**LPC 17:2**

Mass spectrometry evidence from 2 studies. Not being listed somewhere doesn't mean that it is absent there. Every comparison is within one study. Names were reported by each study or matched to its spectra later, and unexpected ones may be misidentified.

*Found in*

- mother bulb (Corydalis yanhusuo)	1 study
- son bulb (Corydalis yanhusuo)	1 study
- optic tectum (Xenopus laevis)	1 study